Enterococcus faecalis pyrE Orotate phosphoribosyltransferase [lcl]

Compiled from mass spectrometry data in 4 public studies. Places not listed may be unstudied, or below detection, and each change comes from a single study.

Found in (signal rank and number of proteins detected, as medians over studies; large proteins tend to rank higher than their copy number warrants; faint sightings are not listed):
cultured cells	no. 330 of 1500 (4 studies, 210 to 660)

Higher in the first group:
6 h vs 1 h after dilution into fresh BHI, in Enterococcus faecalis OG1RF cultures in BHI broth: 2.1× (n=3)

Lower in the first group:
4 h vs 1 h after dilution into fresh BHI, in Enterococcus faecalis OG1RF cultures in BHI broth: 1.4× (n=3)